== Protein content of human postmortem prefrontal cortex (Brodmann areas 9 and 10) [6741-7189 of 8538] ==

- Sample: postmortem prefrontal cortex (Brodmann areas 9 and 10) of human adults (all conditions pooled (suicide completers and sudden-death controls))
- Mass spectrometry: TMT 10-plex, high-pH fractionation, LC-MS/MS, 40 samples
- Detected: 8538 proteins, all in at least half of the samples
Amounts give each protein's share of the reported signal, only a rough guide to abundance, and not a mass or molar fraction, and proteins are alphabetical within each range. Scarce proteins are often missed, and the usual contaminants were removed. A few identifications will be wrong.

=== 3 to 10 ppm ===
- ABCD1 ATP-binding cassette sub-family D member 1 [P33897]
- ABHD8 Protein ABHD8 [Q96I13]
- ACADL Long-chain specific acyl-CoA dehydrogenase, mitochondrial [P28330]
- ACP6 Lysophosphatidic acid phosphatase type 6 [Q9NPH0]
- ACTG1 Actin, cytoplasmic 2 [I3L4N8]
- ADAM9 Disintegrin and metalloproteinase domain-containing protein 9 [Q13443]
- ADGRF5 Adhesion G protein-coupled receptor F5 [Q8IZF2]
- ADPGK ADP-dependent glucokinase [Q9BRR6]
- AES Amino-terminal enhancer of split [K7ELE3]
- AGA N(4)-(beta-N-acetylglucosaminyl)-L-asparaginase [P20933]
- AGMAT Guanidino acid hydrolase, mitochondrial [Q9BSE5]
- AIFM2 Ferroptosis suppressor protein 1 [Q9BRQ8]
- AJAP1 Adherens junction-associated protein 1 [Q9UKB5]
- ALAS1 5-aminolevulinate synthase, non-specific, mitochondrial [P13196]
- ALDH1A2 Retinal dehydrogenase 2 [O94788]
- ALG11 GDP-Man:Man(3)GlcNAc(2)-PP-Dol alpha-1,2-mannosyltransferase [Q2TAA5]
- ALK ALK tyrosine kinase receptor [Q9UM73]
- ALKBH4 Alpha-ketoglutarate-dependent dioxygenase alkB homolog 4 [Q9NXW9]
- AMER3 APC membrane recruitment protein 3 [Q8N944]
- AMN1 Protein AMN1 homolog [Q8IY45]
- AMOTL1 Angiomotin-like protein 1 [Q8IY63]
- ANAPC2 Anaphase-promoting complex subunit 2 [Q9UJX6]
- ANGEL1 Protein angel homolog 1 [Q9UNK9]
- ANKRD50 Ankyrin repeat domain-containing protein 50 [Q9ULJ7]
- ANKRD63 Ankyrin repeat domain-containing protein 63 [C9JTQ0]
- AP1AR AP-1 complex-associated regulatory protein [Q63HQ0]
- AP3S2 AP-3 complex subunit sigma-2 [H0YLI7]
- APBB3 Amyloid-beta A4 precursor protein-binding family B member 3 [O95704]
- ARID2 AT-rich interactive domain-containing protein 2 [Q68CP9]
- ARL14EP ARL14 effector protein [Q8N8R7]
- ARLN Sarcoplasmic/endoplasmic reticulum calcium ATPase regulator ARLN [Q8WVX3]
- ARMCX4 Armadillo repeat-containing X-linked protein 4 [Q5H9R4]
- ATP11C Phospholipid-transporting ATPase IG [Q8NB49]
- ATP13A3 Polyamine-transporting ATPase 13A3 [Q9H7F0]
- ATP5B ATP synthase subunit beta, mitochondrial [F8W0P7]
- ATXN1 Ataxin-1 [P54253]
- AXL Tyrosine-protein kinase receptor UFO [P30530]
- BMS1 Ribosome biogenesis protein BMS1 homolog [Q14692]
- BRD8 Bromodomain-containing protein 8 [Q9H0E9]
- BRF1 Transcription factor IIIB 90 kDa subunit [Q92994]
- BRI3 Membrane protein BRI3 [O95415]
- BRMS1L Breast cancer metastasis-suppressor 1-like protein [Q5PSV4]
- BST1 ADP-ribosyl cyclase/cyclic ADP-ribose hydrolase 2 [A6NC48]
- C11orf98 Uncharacterized protein C11orf98 [E9PRG8]
- C12orf45 NOP protein chaperone 1 [A0A087WT30]
- C15orf61 Uncharacterized protein C15orf61 [A6NNL5]
- C19orf12 Protein C19orf12 [Q9NSK7]
- C1S Complement C1s subcomponent [P09871]
- C6 Complement component C6 [P13671]
- CACNA1D Voltage-dependent L-type calcium channel subunit alpha-1D [Q01668]
- CAMK2N1 Calcium/calmodulin-dependent protein kinase II inhibitor 1 [Q7Z7J9]
- CANT1 Soluble calcium-activated nucleotidase 1 [Q8WVQ1]
- CARD19 Caspase recruitment domain-containing protein 19 [Q96LW7]
- CASP1 Caspase-1 [P29466]
- CBLN2 Cerebellin-2 [Q8IUK8]
- CCDC134 Coiled-coil domain-containing protein 134 [Q9H6E4]
- CCDC32 Coiled-coil domain-containing protein 32 [Q9BV29]
- CCDC85B Coiled-coil domain-containing protein 85B [Q15834]
- CCNH Cyclin-H [P51946]
- CD74 HLA class II histocompatibility antigen gamma chain [P04233]
- CDC123 Translation initiation factor eIF2 assembly protein [O75794]
- CDK20 Cyclin-dependent kinase 20 [Q8IZL9]
- CDK5R1 Cyclin-dependent kinase 5 activator 1 [Q15078]
- CDKN2AIP CDKN2A-interacting protein [Q9NXV6]
- CERK Ceramide kinase [Q8TCT0]
- CHADL Chondroadherin-like protein [Q6NUI6]
- CHRNB2 Neuronal acetylcholine receptor subunit beta-2 [P17787]
- CHSY3 Chondroitin sulfate synthase 3 [Q70JA7]
- CMSS1 Protein CMSS1 [Q9BQ75]
- CNTNAP3B Contactin-associated protein-like 3B [Q96NU0]
- COL3A1 Collagen alpha-1(III) chain [P02461]
- COL5A1 Collagen alpha-1(V) chain [P20908]
- COLGALT2 Procollagen galactosyltransferase 2 [Q8IYK4]
- COMMD8 COMM domain-containing protein 8 [Q9NX08]
- COX17 Cytochrome c oxidase copper chaperone [Q14061]
- CPEB2 Cytoplasmic polyadenylation element-binding protein 2 [Q7Z5Q1]
- CRADD Death domain-containing protein CRADD [P78560]
- CRELD2 Protein disulfide isomerase CRELD2 [Q6UXH1]
- CRLF3 Cytokine receptor-like factor 3 [Q8IUI8]
- CSAD Cysteine sulfinic acid decarboxylase [Q9Y600]
- CSRP2 Cysteine and glycine-rich protein 2 [F8VW96]
- CTSH Pro-cathepsin H [P09668]
- CXXC1 CXXC-type zinc finger protein 1 [Q9P0U4]
- CYP7B1 Cytochrome P450 7B1 [O75881]
- DAB1 Disabled homolog 1 [O75553]
- DCAF10 DDB1- and CUL4-associated factor 10 [Q5QP82]
- DCLK3 Serine/threonine-protein kinase DCLK3 [Q9C098]
- DDA1 DET1- and DDB1-associated protein 1 [Q9BW61]
- DDX41 Probable ATP-dependent RNA helicase DDX41 [J3KNN5]
- DDX55 ATP-dependent RNA helicase DDX55 [Q8NHQ9]
- DEFA1 Neutrophil defensin 1 [P59665]
- DENND6B Protein DENND6B [Q8NEG7]
- DGKD Diacylglycerol kinase delta [Q16760]
- DHX33 ATP-dependent RNA helicase DHX33 [Q9H6R0]
- DHX8 ATP-dependent RNA helicase DHX8 [F5H658]
- DIPK1A Divergent protein kinase domain 1A [Q5T7M9]
- DNAL4 Dynein axonemal light chain 4 [O96015]
- DNER Delta and Notch-like epidermal growth factor-related receptor [Q8NFT8]
- DNLZ DNL-type zinc finger protein [Q5SXM8]
- DNTTIP1 Deoxynucleotidyltransferase terminal-interacting protein 1 [Q9H147]
- DNTTIP2 Deoxynucleotidyltransferase terminal-interacting protein 2 [Q5QJE6]
- DOCK2 Dedicator of cytokinesis protein 2 [Q92608]
- DPH1 2-(3-amino-3-carboxypropyl)histidine synthase subunit 1 [Q9BZG8]
- DSCAML1 Cell adhesion molecule DSCAML1 [Q8TD84]
- DYNC2LI1 Cytoplasmic dynein 2 light intermediate chain 1 [Q8TCX1]
- DYRK1B Dual specificity tyrosine-phosphorylation-regulated kinase 1B [Q9Y463]
- ECHDC2 Enoyl-CoA hydratase domain-containing protein 2, mitochondrial [Q86YB7]
- ECM1 Extracellular matrix protein 1 [Q16610]
- EIF1AD Probable RNA-binding protein EIF1AD [Q8N9N8]
- ELMOD3 ELMO domain-containing protein 3 [Q96FG2]
- EMILIN3 EMILIN-3 [Q9NT22]
- ENPP5 Ectonucleotide pyrophosphatase/phosphodiesterase family member 5 [Q9UJA9]
- ENTPD5 Nucleoside diphosphate phosphatase ENTPD5 [O75356]
- ENY2 Transcription and mRNA export factor ENY2 [Q9NPA8]
- EOGT EGF domain-specific O-linked N-acetylglucosamine transferase [Q5NDL2]
- ERCC4 DNA repair endonuclease XPF [Q92889]
- EXOSC6 Exosome complex component MTR3 [Q5RKV6]
- EXOSC8 Exosome complex component RRP43 [Q96B26]
- FADS3 Fatty acid desaturase 3 [Q9Y5Q0]
- FAM114A1 Protein NOXP20 [Q8IWE2]
- FAXC Failed axon connections homolog [Q5TGI0]
- FBLN2 Fibulin-2 [P98095]
- FBXL8 F-box/LRR-repeat protein 8 [Q96CD0]
- FBXO38 F-box only protein 38 [Q6PIJ6]
- FBXW5 F-box/WD repeat-containing protein 5 [Q969U6]
- FCGBP IgGFc-binding protein [A0A087WXI2]
- FDX2 Ferredoxin-2, mitochondrial [Q6P4F2]
- FEM1B Protein fem-1 homolog B [Q9UK73]
- FGD5 FYVE, RhoGEF and PH domain-containing protein 5 [Q6ZNL6]
- FHOD3 FH1/FH2 domain-containing protein 3 [Q2V2M9]
- FILIP1L Filamin A-interacting protein 1-like [Q4L180]
- FKRP Ribitol 5-phosphate transferase FKRP [Q9H9S5]
- FOXO3 Forkhead box protein O3 [O43524]
- FRAS1 Extracellular matrix organizing protein FRAS1 [Q86XX4]
- FREM2 FRAS1-related extracellular matrix protein 2 [Q5SZK8]
- FRG1 Protein FRG1 [Q14331]
- FRMD8 FERM domain-containing protein 8 [Q9BZ67]
- FSTL5 Follistatin-related protein 5 [Q8N475]
- FZD3 Frizzled-3 [Q9NPG1]
- GABPA GA-binding protein alpha chain [Q06546]
- GABRG3 Gamma-aminobutyric acid receptor subunit gamma-3 [Q99928]
- GALNT11 Polypeptide N-acetylgalactosaminyltransferase 11 [Q8NCW6]
- GALNT9 Polypeptide N-acetylgalactosaminyltransferase [J3KNN1]
- GAS6 Growth arrest-specific protein 6 [Q14393]
- GGACT Gamma-glutamylaminecyclotransferase [Q9BVM4]
- GK2 Glycerol kinase 2 [Q14410]
- GKAP1 G kinase-anchoring protein 1 [Q5VSY0]
- GLDN Gliomedin [Q6ZMI3]
- GLT1D1 Glycosyltransferase 1 domain-containing protein 1 [F5H088]
- GLT8D1 Glycosyltransferase 8 domain-containing protein 1 [Q68CQ7]
- GMIP GEM-interacting protein [Q9P107]
- GNE Bifunctional UDP-N-acetylglucosamine 2-epimerase/N-acetylmannosamine kinase [Q9Y223]
- GPAT3 Glycerol-3-phosphate acyltransferase 3 [Q53EU6]
- GPRASP1 G-protein coupled receptor-associated sorting protein 1 [Q5JY77]
- GPRIN3 G protein-regulated inducer of neurite outgrowth 3 [Q6ZVF9]
- GPS2 G protein pathway suppressor 2 [I3L3Y9]
- GPX7 Glutathione peroxidase 7 [Q96SL4]
- GRIN2D Glutamate receptor ionotropic, NMDA 2D [O15399]
- GRM4 Metabotropic glutamate receptor 4 [Q14833]
- GTF2B Transcription initiation factor IIB [Q00403]
- GUSB Beta-glucuronidase [P08236]
- GXYLT1 Glucoside xylosyltransferase 1 [Q4G148]
- HAAO 3-hydroxyanthranilate 3,4-dioxygenase [P46952]
- HCFC2 Host cell factor 2 [Q9Y5Z7]
- hCG_2040265 HCG2040265, isoform CRA_a [B7Z3J9]
- HCN3 Potassium/sodium hyperpolarization-activated cyclic nucleotide-gated channel 3 [Q9P1Z3]
- HEATR5A HEAT repeat-containing protein 5A [F5H619]
- HECTD2 Probable E3 ubiquitin-protein ligase HECTD2 [E7ERR3]
- HIVEP2 Transcription factor HIVEP2 [P31629]
- HMGN5 High mobility group nucleosome-binding domain-containing protein 5 [P82970]
- HPR Haptoglobin-related protein [P00739]
- HPS6 BLOC-2 complex member HPS6 [Q86YV9]
- HSD11B1L Hydroxysteroid 11-beta-dehydrogenase 1-like protein [A0A087WWR3]
- HSF1 Heat shock factor protein 1 [Q00613]
- IFI27L2 Interferon alpha-inducible protein 27-like protein 2 [Q9H2X8]
- IFNGR1 Interferon gamma receptor 1 [P15260]
- IFT22 Intraflagellar transport protein 22 homolog [Q9H7X7]
- IFT52 Intraflagellar transport protein 52 homolog [Q9Y366]
- IGFBP5 Insulin-like growth factor-binding protein 5 [P24593]
- IGHA2 Immunoglobulin heavy constant alpha 2 [P01877]
- IGHV3-23 Immunoglobulin heavy variable 3-23 [P01764]
- IGKV1-5 Immunoglobulin kappa variable 1-5 [P01602]
- IGKV1D-33 Immunoglobulin kappa variable 1D-33 [P01593]
- ING4 Inhibitor of growth protein 4 [Q9UNL4]
- INPP5K Inositol polyphosphate 5-phosphatase K [Q9BT40]
- INTS10 Integrator complex subunit 10 [Q9NVR2]
- INTS11 Integrator complex subunit 11 [Q5TA45]
- INTS12 Integrator complex subunit 12 [Q96CB8]
- INTS13 Integrator complex subunit 13 [Q9NVM9]
- INTS7 Integrator complex subunit 7 [Q9NVH2]
- IPO4 Importin-4 [Q8TEX9]
- ITFG2 KICSTOR complex protein ITFG2 [Q969R8]
- JAK2 Tyrosine-protein kinase JAK2 [O60674]
- JOSD1 Josephin-1 [Q15040]
- KAT8 Histone acetyltransferase KAT8 [Q9H7Z6]
- KCNIP3 Calsenilin [Q9Y2W7]
- KCNJ6 G protein-activated inward rectifier potassium channel 2 [P48051]
- KDM8 Bifunctional peptidase and arginyl-hydroxylase JMJD5 [Q8N371]
- KEAP1 Kelch-like ECH-associated protein 1 [Q14145]
- KIAA1143 Uncharacterized protein KIAA1143 [Q96AT1]
- KIFC3 Kinesin-like protein KIFC3 [Q9BVG8]
- KLHDC3 Kelch domain-containing protein 3 [E7ERR0]
- KLHL13 Kelch-like protein 13 [Q9P2N7]
- LAMTOR5 Ragulator complex protein LAMTOR5 [O43504]
- LARGE1 Xylosyl- and glucuronyltransferase LARGE1 [O95461]
- LDB1 LIM domain-binding protein 1 [Q86U70]
- LDB2 LIM domain-binding protein 2 [O43679]
- LEO1 RNA polymerase-associated protein LEO1 [Q8WVC0]
- LIG4 DNA ligase 4 [P49917]
- LIPT2 Octanoyl-[acyl-carrier-protein]:protein N-octanoyltransferase LIPT2, mitochondrial [A6NK58]
- LRATD1 Protein LRATD1 [Q96KN4]
- LRCH2 Leucine-rich repeat and calponin homology domain-containing protein 2 [Q5VUJ6]
- LRRC14 Leucine-rich repeat-containing protein 14 [Q15048]
- LRRC58 Leucine-rich repeat-containing protein 58 [Q96CX6]
- LRRC75A Leucine-rich repeat-containing protein 75A [Q8NAA5]
- LYVE1 Lymphatic vessel endothelial hyaluronic acid receptor 1 [Q9Y5Y7]
- MAN1A1 Mannosyl-oligosaccharide 1,2-alpha-mannosidase IA [P33908]
- MANEAL Glycoprotein endo-alpha-1,2-mannosidase-like protein [Q5VSG8]
- MAP2K3 Dual specificity mitogen-activated protein kinase kinase 3 [P46734]
- MAPK7 Mitogen-activated protein kinase 7 [Q13164]
- MBD1 Methyl-CpG-binding domain protein 1 [Q9UIS9]
- MCM2 DNA replication licensing factor MCM2 [P49736]
- MCMBP Mini-chromosome maintenance complex-binding protein [Q9BTE3]
- MEA1 Male-enhanced antigen 1 [Q16626]
- MEAF6 Chromatin modification-related protein MEAF6 [Q9HAF1]
- MED14 Mediator of RNA polymerase II transcription subunit 14 [O60244]
- MED17 Mediator of RNA polymerase II transcription subunit 17 [Q9NVC6]
- MED24 Mediator of RNA polymerase II transcription subunit 24 [F5GY88]
- MED30 Mediator of RNA polymerase II transcription subunit 30 [Q96HR3]
- MEPCE 7SK snRNA methylphosphate capping enzyme [Q7L2J0]
- MFAP3L Microfibrillar-associated protein 3-like [O75121]
- MGARP Protein MGARP [Q8TDB4]
- MGAT1 Alpha-1,3-mannosyl-glycoprotein 2-beta-N-acetylglucosaminyltransferase [P26572]
- MICALL2 MICAL-like protein 2 [Q8IY33]
- MID2 Probable E3 ubiquitin-protein ligase MID2 [Q9UJV3]
- MITF Microphthalmia-associated transcription factor [O75030]
- MKNK1 MAP kinase-interacting serine/threonine-protein kinase 1 [Q9BUB5]
- MOB3B MOB kinase activator 3B [Q86TA1]
- MORF4L2 Mortality factor 4-like protein 2 [Q15014]
- MOV10 Helicase MOV-10 [Q9HCE1]
- MPPED1 Metallophosphoesterase domain-containing protein 1 [O15442]
- MRPL10 Large ribosomal subunit protein uL10m [Q7Z7H8]
- MRPS24 Small ribosomal subunit protein uS3m [Q96EL2]
- MTERF3 Transcription termination factor 3, mitochondrial [Q96E29]
- MTHFR Methylenetetrahydrofolate reductase (NADPH) [P42898]
- MTMR3 Phosphatidylinositol-3,5-bisphosphate 3-phosphatase MTMR3 [Q13615]
- MTRF1 Peptide chain release factor 1, mitochondrial [O75570]
- MXRA8 Matrix remodeling-associated protein 8 [Q9BRK3]
- NAB2 NGFI-A-binding protein 2 [Q15742]
- NALCN Sodium leak channel NALCN [Q8IZF0]
- NCOA1 Nuclear receptor coactivator 1 [Q15788]
- NDN Necdin [Q99608]
- NDP Norrin [Q00604]
- NEK6 Serine/threonine-protein kinase Nek6 [Q9HC98]
- NFIA Nuclear factor 1 A-type [Q12857]
- NFYB Nuclear transcription factor Y subunit beta [P25208]
- NIBAN1 Protein Niban 1 [Q9BZQ8]
- NICN1 Nicolin-1 [Q9BSH3]
- NOCT Nocturnin [Q9UK39]
- NOL6 Nucleolar protein 6 [Q9H6R4]
- NOSIP Nitric oxide synthase-interacting protein [Q9Y314]
- NOSTRIN Nostrin [Q8IVI9]
- NRM Nurim [H0Y6T6]
- NSMCE1 Non-structural maintenance of chromosomes element 1 homolog [Q8WV22]
- NT5M 5'(3')-deoxyribonucleotidase, mitochondrial [Q2I378]
- NTAQ1 Protein N-terminal glutamine amidohydrolase [Q96HA8]
- NUBP1 Cytosolic Fe-S cluster assembly factor NUBP1 [P53384]
- NUDT8 Mitochondrial coenzyme A diphosphatase NUDT8 [Q8WV74]
- NUPL2 Nucleoporin-like protein 2 [C9JYA1]
- ORC5 Origin recognition complex subunit 5 [O43913]
- OTUD4 OTU domain-containing protein 4 [Q01804]
- PABIR2 PABIR family member 2 [Q7Z309]
- PAFAH1B2 Platelet-activating factor acetylhydrolase IB subunit alpha2 [P68402]
- PAPOLA Poly(A) polymerase alpha [P51003]
- PAPSS2 Bifunctional 3'-phosphoadenosine 5'-phosphosulfate synthase 2 [O95340]
- PARVB Beta-parvin [Q9HBI1]
- PBX1 Pre-B-cell leukemia transcription factor 1 [P40424]
- PCDHB8 Protocadherin beta-8 [Q9UN66]
- PCDHGA10 Protocadherin gamma-A10 [Q9Y5H3]
- PCDHGA9 Protocadherin gamma-A9 [Q9Y5G4]
- PCNX3 Pecanex-like protein 3 [Q9H6A9]
- PDRG1 p53 and DNA damage-regulated protein 1 [Q9NUG6]
- PHC2 Polyhomeotic-like protein 2 [Q8IXK0]
- PHF21A PHD finger protein 21A [Q96BD5]
- PIAS1 E3 SUMO-protein ligase PIAS1 [O75925]
- PIGU GPI-anchor transamidase component PIGU [Q9H490]
- PJA1 E3 ubiquitin-protein ligase Praja-1 [Q8NG27]
- PLAT Tissue-type plasminogen activator [P00750]
- PLCH1 1-phosphatidylinositol 4,5-bisphosphate phosphodiesterase eta-1 [Q4KWH8]
- PLEK Pleckstrin [P08567]
- PLOD1 Procollagen-lysine,2-oxoglutarate 5-dioxygenase 1 [Q02809]
- PLPP6 Polyisoprenoid diphosphate/phosphate phosphohydrolase PLPP6 [Q8IY26]
- PLPPR1 Phospholipid phosphatase-related protein type 1 [Q8TBJ4]
- PLSCR1 Phospholipid scramblase 1 [O15162]
- PNMA6A Paraneoplastic antigen-like protein 6A [P0CW24]
- POLR1B DNA-directed RNA polymerase I subunit RPA2 [Q9H9Y6]
- POLR2M DNA-directed RNA polymerase II subunit GRINL1A [P0CAP2]
- POLR3D DNA-directed RNA polymerase III subunit RPC4 [P05423]
- PPFIBP2 Liprin-beta-2 [Q8ND30]
- PRKD1 Serine/threonine-protein kinase D [F8WBA3]
- PRMT3 Protein arginine N-methyltransferase 3 [O60678]
- PRTFDC1 Phosphoribosyltransferase domain-containing protein 1 [Q9NRG1]
- PSME4 Proteasome activator complex subunit 4 [Q14997]
- PTGIS Prostacyclin synthase [Q16647]
- PTPN3 Tyrosine-protein phosphatase non-receptor type 3 [P26045]
- PTPN6 Tyrosine-protein phosphatase non-receptor type 6 [P29350]
- PTS 6-pyruvoyl tetrahydrobiopterin synthase [Q03393]
- PWP2 Periodic tryptophan protein 2 homolog [Q15269]
- PXK PX domain-containing protein kinase-like protein [Q7Z7A4]
- PYCARD Apoptosis-associated speck-like protein containing a CARD [Q9ULZ3]
- PYROXD1 Pyridine nucleotide-disulfide oxidoreductase domain-containing protein 1 [Q8WU10]
- QSOX2 Sulfhydryl oxidase 2 [Q6ZRP7]
- R3HCC1 R3H and coiled-coil domain-containing protein 1 [Q9Y3T6]
- RAB19 Ras-related protein Rab-19 [A4D1S5]
- RADIL Ras-associating and dilute domain-containing protein [Q96JH8]
- RAPGEFL1 Rap guanine nucleotide exchange factor-like 1 [A0A087WVW6]
- RASSF2 Ras association domain-containing protein 2 [P50749]
- RASSF8 Ras association domain-containing protein 8 [Q8NHQ8]
- RBM27 RNA-binding protein 27 [Q9P2N5]
- RBM33 RNA-binding protein 33 [Q96EV2]
- RDH12 Retinol dehydrogenase 12 [Q96NR8]
- REEP3 Receptor expression-enhancing protein 3 [Q6NUK4]
- RERG Ras-related and estrogen-regulated growth inhibitor [Q96A58]
- RFC5 Replication factor C subunit 5 [P40937]
- RGL1 Ral guanine nucleotide dissociation stimulator-like 1 [Q9NZL6]
- RHBDL1 Rhomboid-related protein 1 [O75783]
- RHOBTB3 Rho-related BTB domain-containing protein 3 [O94955]
- RIMKLA N-acetylaspartylglutamate synthase A [Q8IXN7]
- RNF130 E3 ubiquitin-protein ligase RNF130 [E5RI87]
- RPL26L1 Ribosomal protein uL24-like [Q9UNX3]
- RPUSD2 Pseudouridylate synthase RPUSD2 [Q8IZ73]
- RPUSD3 Mitochondrial mRNA pseudouridine synthase RPUSD3 [Q6P087]
- RRP1B Ribosomal RNA processing protein 1 homolog B [Q14684]
- RTP1 Receptor-transporting protein 1 [P59025]
- RUNDC1 RUN domain-containing protein 1 [Q96C34]
- S1PR1 Sphingosine 1-phosphate receptor 1 [P21453]
- SCAF8 SR-related and CTD-associated factor 8 [Q9UPN6]
- SCARB1 Scavenger receptor class B member 1 [Q8WTV0]
- SCIN Scinderin [Q9Y6U3]
- SCN9A Sodium channel protein type 9 subunit alpha [Q15858]
- SCOC Short coiled-coil protein [Q9UIL1]
- SDF2L1 Stromal cell-derived factor 2-like protein 1 [Q9HCN8]
- SEC61A1 Protein transport protein Sec61 subunit alpha isoform 1 [B4DR61]
- SELENOM Selenoprotein M [Q8WWX9]
- SEMA4B Semaphorin-4B [Q9NPR2]
- SEMA4F Semaphorin-4F [O95754]
- SEMA6D Semaphorin-6D [Q8NFY4]
- SENP2 Sentrin-specific protease 2 [Q9HC62]
- SENP3 Sentrin-specific protease 3 [Q9H4L4]
- SEPSECS O-phosphoseryl-tRNA(Sec) selenium transferase [Q9HD40]
- SEPT8 Septin-8 [A6NFQ9]
- SERPINB8 Serpin B8 [P50452]
- SESN1 Sestrin-1 [Q9Y6P5]
- SETD1A Histone-lysine N-methyltransferase SETD1A [O15047]
- SGPP1 Sphingosine-1-phosphate phosphatase 1 [Q9BX95]
- SGSH N-sulphoglucosamine sulphohydrolase [P51688]
- SH2B2 SH2B adapter protein 2 [O14492]
- SHB SH2 domain-containing adapter protein B [Q15464]
- SHH Sonic hedgehog protein [Q15465]
- SIL1 Nucleotide exchange factor SIL1 [Q9H173]
- SLC12A7 Solute carrier family 12 member 7 [Q9Y666]
- SLC17A5 Sialin [Q9NRA2]
- SLC24A4 Sodium/potassium/calcium exchanger 4 [Q8NFF2]
- SLC29A2 Equilibrative nucleoside transporter 2 [Q14542]
- SLC2A6 Solute carrier family 2, facilitated glucose transporter member 6 [Q9UGQ3]
- SLC35E1 Solute carrier family 35 member E1 [Q96K37]
- SLC37A4 Glucose-6-phosphate exchanger SLC37A4 [O43826]
- SLC38A10 Solute carrier family 38 member 10 [Q9HBR0]
- SLC38A7 Sodium-coupled neutral amino acid transporter 7 [Q9NVC3]
- SLC43A3 Equilibrative nucleobase transporter 1 [Q8NBI5]
- SLC45A4 Solute carrier family 45 member 4 [E7EV90]
- SLC67A1 Solute carrier family 67 member A1 [Q96BI1]
- SLC7A3 Cationic amino acid transporter 3 [Q8WY07]
- SLITRK3 SLIT and NTRK-like protein 3 [O94933]
- SMAD3 Mothers against decapentaplegic homolog 3 [P84022]
- SMC2 Structural maintenance of chromosomes protein 2 [O95347]
- SMDT1 Essential MCU regulator, mitochondrial [Q9H4I9]
- SNX11 Sorting nexin-11 [Q9Y5W9]
- SNX16 Sorting nexin-16 [P57768]
- SPARC [D3DQH8]
- SPNS1 Protein spinster homolog 1 [H3BMF4]
- SPRYD7 SPRY domain-containing protein 7 [Q5W111]
- SRCAP Helicase SRCAP [Q6ZRS2]
- STOX2 Storkhead-box protein 2 [Q9P2F5]
- STYK1 Tyrosine-protein kinase STYK1 [Q6J9G0]
- SYT16 Synaptotagmin-16 [Q17RD7]
- SYT4 Synaptotagmin-4 [Q9H2B2]
- TAF6 Transcription initiation factor TFIID subunit 6 [J3KR72]
- TANGO6 Transport and Golgi organization protein 6 homolog [Q9C0B7]
- TAPBP Tapasin [O15533]
- TAPBPL Tapasin-related protein [Q9BX59]
- TCEA2 Transcription elongation factor A protein 2 [Q15560]
- TCEAL7 Transcription elongation factor A protein-like 7 [Q9BRU2]
- TDP1 Tyrosyl-DNA phosphodiesterase 1 [Q9NUW8]
- TES Testin [Q9UGI8]
- TICAM1 TIR domain-containing adapter molecule 1 [Q8IUC6]
- TMBIM1 Protein lifeguard 3 [Q969X1]
- TMCC3 Transmembrane and coiled-coil domain protein 3 [Q9ULS5]
- TMEFF2 Tomoregulin-2 [Q9UIK5]
- TMEM127 Transmembrane protein 127 [O75204]
- TMEM161B Transmembrane protein 161B [E9PCX5]
- TMEM200C Transmembrane protein 200C [A6NKL6]
- TMEM209 Transmembrane protein 209 [Q96SK2]
- TMEM231 Transmembrane protein 231 [Q9H6L2]
- TMEM63A Mechanosensitive cation channel TMEM63A [O94886]
- TOM1L1 TOM1-like protein 1 [O75674]
- TOMM7 Mitochondrial import receptor subunit TOM7 homolog [Q9P0U1]
- TOX2 TOX high mobility group box family member 2 [Q96NM4]
- TPCN1 Two pore channel protein 1 [Q9ULQ1]
- TRAF7 E3 ubiquitin-protein ligase TRAF7 [Q6Q0C0]
- TRIAP1 TP53-regulated inhibitor of apoptosis 1 [O43715]
- TRIM37 E3 ubiquitin-protein ligase TRIM37 [O94972]
- TRIM56 E3 ubiquitin-protein ligase TRIM56 [Q9BRZ2]
- TRIP4 Activating signal cointegrator 1 [Q15650]
- TRIT1 tRNA dimethylallyltransferase [Q9H3H1]
- TRNAU1AP tRNA selenocysteine 1-associated protein 1 [Q9NX07]
- TSPAN9 Tetraspanin [B5MD23]
- TSPOAP1 Peripheral-type benzodiazepine receptor-associated protein 1 [O95153]
- TSPYL5 Testis-specific Y-encoded-like protein 5 [Q86VY4]
- TSR1 Pre-rRNA-processing protein TSR1 homolog [Q2NL82]
- TTC4 Tetratricopeptide repeat domain 4, isoform CRA_a [Q5TA95]
- TUBG1 Tubulin gamma-1 chain [P23258]
- TUT7 Terminal uridylyltransferase 7 [Q5VYS8]
- TYMP Thymidine phosphorylase [P19971]
- TYW3 tRNA wybutosine-synthesizing protein 3 homolog [Q6IPR3]
- UBAC2 Ubiquitin-associated domain-containing protein 2 [Q8NBM4]
- UBE2B Ubiquitin-conjugating enzyme E2 B [P63146]
- UBE2E3 Ubiquitin-conjugating enzyme E2 E3 [Q969T4]
- ULK2 Serine/threonine-protein kinase ULK2 [Q8IYT8]
- UNC13B Protein unc-13 homolog B [B1AM27]
- URGCP Up-regulator of cell proliferation [Q8TCY9]
- UTP14A U3 small nucleolar RNA-associated protein 14 homolog A [Q9BVJ6]
- UXS1 UDP-glucuronic acid decarboxylase 1 [Q8NBZ7]
- VMA12 Vacuolar ATPase assembly protein VMA12 [Q8N511]
- VSIR V-type immunoglobulin domain-containing suppressor of T-cell activation [Q9H7M9]
- VWA5B2 von Willebrand factor A domain-containing protein 5B2 [Q8N398]
- WDSUB1 WD repeat, SAM and U-box domain-containing protein 1 [Q8N9V3]
- WIPI1 WD repeat domain phosphoinositide-interacting protein 1 [Q5MNZ9]
- XPO4 Exportin-4 [F2Z2X4]
- XXYLT1 Xyloside xylosyltransferase 1 [Q8NBI6]
- YPEL5 Protein yippee-like 5 [P62699]
- ZC3H12B Probable ribonuclease ZC3H12B [Q5HYM0]
- ZC3H6 Zinc finger CCCH domain-containing protein 6 [P61129]
- ZFAND5 AN1-type zinc finger protein 5 [O76080]
- ZMAT4 Zinc finger matrin-type protein 4 [Q9H898]
- ZMYM3 Zinc finger MYM-type protein 3 [A6NHB5]
- ZMYND11 Zinc finger MYND domain-containing protein 11 [Q15326]
- ZNF704 Zinc finger protein 704 [Q6ZNC4]
- ZNF787 Zinc finger protein 787 [Q6DD87]